== Peptidyl-prolyl cis-trans isomerase (GLYMA_06G005100), Glycine max ==

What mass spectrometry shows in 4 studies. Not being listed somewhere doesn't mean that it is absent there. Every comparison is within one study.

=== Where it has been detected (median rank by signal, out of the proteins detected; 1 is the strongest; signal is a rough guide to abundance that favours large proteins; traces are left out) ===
- root  rank 210 of 5500 (1 study)
- leaf (Glycine max with Tetranychus urticae)  rank 240 of 840 (1 study)
- miso (microbial community with Glycine max)  rank 300 of 1200 (1 study)
- tempeh (microbial community with Glycine max)  rank 550 of 1100 (1 study)
- leaf  rank 510 of 850 (1 study)
- radicle  rank 1400 of 3100 (1 study)